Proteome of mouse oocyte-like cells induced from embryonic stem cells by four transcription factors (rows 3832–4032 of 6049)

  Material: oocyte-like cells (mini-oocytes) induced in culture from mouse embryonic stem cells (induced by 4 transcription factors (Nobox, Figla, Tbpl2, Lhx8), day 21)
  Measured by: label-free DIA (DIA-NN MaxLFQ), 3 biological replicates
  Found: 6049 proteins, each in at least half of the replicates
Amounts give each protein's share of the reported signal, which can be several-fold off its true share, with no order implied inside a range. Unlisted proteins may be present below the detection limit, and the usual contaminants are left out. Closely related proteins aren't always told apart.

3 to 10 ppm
  4833439L19Rik Putative monooxygenase p33MONOX
  Adgrg1 Adhesion G-protein coupled receptor G1
  Ado 2-aminoethanethiol dioxygenase
  Agpat2 1-acyl-sn-glycerol-3-phosphate acyltransferase beta
  Amn1 Protein AMN1 homolog
  Anapc2 Anaphase-promoting complex subunit 2
  Ankrd13d Ankyrin repeat domain-containing protein 13D
  Ark2n Arkadia (RNF111) N-terminal like PKA signaling regulator 2N
  Atad2 ATPase family AAA domain-containing protein 2
  Atg2a Autophagy-related protein 2 homolog A
  B4galnt4 N-acetyl-beta-glucosaminyl-glycoprotein 4-beta-N-acetylgalactosaminyltransferase 1
  Bag1 BAG family molecular chaperone regulator 1
  Basp1 Brain acid soluble protein 1
  Baz1b Tyrosine-protein kinase BAZ1B
  Bbx HMG box transcription factor BBX
  Bcam Basal cell adhesion molecule
  Bckdha 2-oxoisovalerate dehydrogenase subunit alpha, mitochondrial
  Bop1 Ribosome biogenesis protein BOP1
  Brix1 Ribosome biogenesis protein BRX1 homolog
  Bud31 Protein BUD31 homolog
  Bysl Bystin
  Cald1 Caldesmon 1
  Carhsp1 Calcium-regulated heat stable protein 1
  Ccdc186 Coiled-coil domain-containing protein 186
  Ccz1 Vacuolar fusion protein CCZ1 homolog
  Cd164l2 CD164 sialomucin-like 2 protein
  Cdk5rap2 CDK5 regulatory subunit-associated protein 2
  Cdk7 Cyclin-dependent kinase 7
  Cebpzos Protein CEBPZOS
  Cecr2 Chromatin remodeling regulator CECR2
  Chaf1b Chromatin assembly factor 1 subunit B
  Chuk Inhibitor of nuclear factor kappa-B kinase subunit alpha
  Ciao1 Probable cytosolic iron-sulfur protein assembly protein CIAO1
  Ciapin1 Anamorsin
  Clcn6 H(+)/Cl(-) exchange transporter 6
  Cnnm3 Metal transporter CNNM3
  Cnot11 CCR4-NOT transcription complex subunit 11
  Cnot6l CCR4-NOT transcription complex subunit 6-like
  Cntrl Centriolin
  Csnk1g1 Casein kinase I isoform gamma-1
  Cyb561d2 Transmembrane reductase CYB561D2
  D2hgdh D-2-hydroxyglutarate dehydrogenase, mitochondrial
  Dact3 Dapper homolog 3
  Ddx41 Probable ATP-dependent RNA helicase DDX41
  Depdc1b DEP domain-containing protein 1B
  Dhcr7 7-dehydrocholesterol reductase
  Dhrs11 Dehydrogenase/reductase SDR family member 11
  Dnajc1 DnaJ homolog subfamily C member 1
  Dpp9 Dipeptidyl peptidase 9
  Dppa5a Developmental pluripotency-associated protein 5A
  Dync2li1 Cytoplasmic dynein 2 light intermediate chain 1
  Edem2 ER degradation-enhancing alpha-mannosidase-like protein 2
  Efr3b Protein EFR3 homolog B
  Elmo3 Engulfment and cell motility protein 3
  Elp2 Elongator complex protein 2
  Emc6 ER membrane protein complex subunit 6
  Eml6 Echinoderm microtubule-associated protein-like 6
  Epb41l5 Band 4.1-like protein 5
  Epn2 Epsin 2
  Eral1 GTPase Era, mitochondrial
  Erc1 ELKS/Rab6-interacting/CAST family member 1
  Ercc3 General transcription and DNA repair factor IIH helicase/translocase subunit XPB
  Fastkd5 FAST kinase domain-containing protein 5, mitochondrial
  Fbxo40 F-box only protein 40
  Fcf1 rRNA-processing protein FCF1 homolog
  Fggy FGGY carbohydrate kinase domain-containing protein
  Fhit Bis(5'-adenosyl)-triphosphatase
  Figla Factor in the germline alpha
  Fndc3a Fibronectin type-III domain-containing protein 3A
  Galnt7 N-acetylgalactosaminyltransferase 7
  Gemin6 Gem-associated protein 6
  Gla Alpha-galactosidase A
  Gmppb Mannose-1-phosphate guanylyltransferase catalytic subunit beta
  Gtf2i General transcription factor II-I
  Heatr5b HEAT repeat-containing protein 5B
  Herc2 E3 ubiquitin-protein ligase HERC2
  Hrob Homologous recombination OB-fold protein
  Hycc1 Hyccin
  Ica1l Islet cell autoantigen 1-like protein
  Igsf3 Immunoglobulin superfamily member 3
  Ik Protein Red
  IntS13 Integrator complex subunit 13
  Itch E3 ubiquitin-protein ligase Itchy
  Itm2c Integral membrane protein 2C
  Jak1 Tyrosine-protein kinase
  Keap1 Kelch-like ECH-associated protein 1
  Kiaa1328 Protein hinderin
  Kyat1 Kynurenine--oxoglutarate transaminase 1
  Lamp2 Lysosome-associated membrane glycoprotein 2
  Lgr4 Leucine-rich repeat-containing G-protein coupled receptor 4
  Lsg1 Large subunit GTPase 1 homolog
  Madd MAP kinase-activating death domain protein
  Map7 Ensconsin
  Mars2 Methionine--tRNA ligase, mitochondrial
  Mcur1 Mitochondrial calcium uniporter regulator 1
  Mesd LRP chaperone MESD
  Mettl1 tRNA (guanine-N(7)-)-methyltransferase
  Mettl23 Histone-arginine methyltransferase METTL23
  Mki67 Proliferation marker protein Ki-67
  Mpdz
  Mrpl20 Large ribosomal subunit protein bL20m
  Mrpl24 Large ribosomal subunit protein uL24m
  Msh3 DNA mismatch repair protein
  Myof Myoferlin
  Naaa N-acylethanolamine-hydrolyzing acid amidase
  Ncam1 Neural cell adhesion molecule 1
  Ncapg2 Condensin-2 complex subunit G2
  Ncln BOS complex subunit NCLN
  Ndufb9 NADH dehydrogenase [ubiquinone] 1 beta subcomplex subunit 9
  Ndufv3 NADH:ubiquinone oxidoreductase core subunit V3
  Nelfe Negative elongation factor E
  Nemf Ribosome quality control complex subunit NEMF
  Nol10 Nucleolar protein 10
  Nt5dc1 5'-nucleotidase domain-containing protein 1
  Nudt18 8-oxo-dGDP phosphatase NUDT18
  Nuf2 Kinetochore protein Nuf2
  Nup62cl Nucleoporin 62 C-terminal like
  Orc4 Origin recognition complex subunit 4
  Otulin Ubiquitin thioesterase otulin
  Pan3 PAN2-PAN3 deadenylation complex subunit Pan3
  Pcid2 PCI domain-containing protein 2
  Pdcd11 Protein RRP5 homolog
  Pdzd11 PDZ domain-containing protein 11
  Pex2 Peroxisome biogenesis factor 2
  Pgp Glycerol-3-phosphate phosphatase
  Pja1 E3 ubiquitin-protein ligase Praja-1
  Pla2g6 85/88 kDa calcium-independent phospholipase A2
  Plod3 Multifunctional procollagen lysine hydroxylase and glycosyltransferase LH3
  Polr1a DNA-directed RNA polymerase I subunit RPA1
  Polr3a DNA-directed RNA polymerase subunit
  Pomp Proteasome maturation protein
  Pomt2 Protein O-mannosyl-transferase 2
  Ppp1r12a Protein phosphatase 1 regulatory subunit 12A
  Ppp2r5a Serine/threonine-protein phosphatase 2A 56 kDa regulatory subunit alpha isoform
  Ppp2r5e Serine/threonine-protein phosphatase 2A 56 kDa regulatory subunit epsilon isoform
  Ppp4r1 Serine/threonine-protein phosphatase 4 regulatory subunit 1
  Prdx4 Peroxiredoxin-4
  Prkag2 5'-AMP-activated protein kinase subunit gamma-2
  Psma4 Proteasome subunit alpha type-4
  Psma7 Proteasome subunit alpha type-7
  Ptgis Prostacyclin synthase
  Ptpn18 Tyrosine-protein phosphatase non-receptor type 18
  Pttg1ip Pituitary tumor-transforming gene 1 protein-interacting protein
  Pwp1 Periodic tryptophan protein 1 homolog
  Q3TQI7 Splicing factor C9orf78 homolog
  Rab3il1 RAB3A interacting protein (rabin3)-like 1
  Rad17 Cell cycle checkpoint protein RAD17
  Rapgef2 Rap guanine nucleotide exchange factor 2
  Rbbp5 Retinoblastoma-binding protein 5
  Rbm28 RNA-binding protein 28
  Rbm45 RNA-binding protein 45
  Rbm6 RNA binding motif protein 6
  Rpap1 RNA polymerase II-associated protein 1
  Sacs Sacsin
  Sec24c SEC24 homolog C, COPII coat complex component
  Setd1b Histone-lysine N-methyltransferase SETD1B
  Setd2 Histone-lysine N-methyltransferase SETD2
  Sfr1 Swi5-dependent recombination DNA repair protein 1 homolog
  Shcbp1 SHC SH2 domain-binding protein 1
  Shroom4 Protein Shroom4
  Sidt1 SID1 transmembrane family member 1
  Sin3a Paired amphipathic helix protein Sin3a
  Slc25a10 Mitochondrial dicarboxylate carrier
  Slc4a7 Anion exchange protein
  Snap91 Clathrin coat assembly protein AP180
  Snrpd3 Small nuclear ribonucleoprotein Sm D3
  Sp110 Sp110 nuclear body protein
  Spag9 C-Jun-amino-terminal kinase-interacting protein 4
  Spart Spartin
  Spred1 Sprouty-related, EVH1 domain-containing protein 1
  Srgap2 SLIT-ROBO Rho GTPase-activating protein 2
  Ssx2ip Afadin- and alpha-actinin-binding protein
  Strip1 Striatin-interacting protein 1
  Styk1 Tyrosine-protein kinase STYK1
  Syce2 Synaptonemal complex central element protein 2
  Tex19.2 Testis-expressed protein 19.2
  Tgfbrap1 Transforming growth factor-beta receptor-associated protein 1
  Tmco6 Transmembrane and coiled-coil domain-containing protein 6
  Tnrc6b Trinucleotide repeat-containing gene 6B protein
  Trappc5 Trafficking protein particle complex subunit 5
  Trim68 E3 ubiquitin-protein ligase TRIM68
  Trio Triple functional domain protein
  Tsr1 Pre-rRNA-processing protein TSR1 homolog
  Ttc12 Tetratricopeptide repeat protein 12
  Tube1 Tubulin epsilon chain
  Txndc2 Thioredoxin domain containing 2 (spermatozoa)
  Ube2j2 Ubiquitin-conjugating enzyme E2 J2
  Ube3d E3 ubiquitin-protein ligase E3D
  Urb2 URB2 ribosome biogenesis 2 homolog (S. cerevisiae)
  Usp35 ubiquitinyl hydrolase 1
  Vav3 Guanine nucleotide exchange factor VAV3
  Vkorc1l1 Vitamin K epoxide reductase complex subunit 1-like protein 1
  Vps37c Vacuolar protein sorting-associated protein 37C
  Wapl Wings apart-like protein homolog
  Wdfy2 WD repeat and FYVE domain-containing protein 2
  Wdr13 WD repeat-containing protein 13
  Wdr20 WD repeat-containing protein 20
  Wdr82 WD repeat-containing protein 82
  Wwp2 NEDD4-like E3 ubiquitin-protein ligase WWP2
  Zfp212 Zinc finger protein 212
  Zmym3 Zinc finger MYM-type protein 3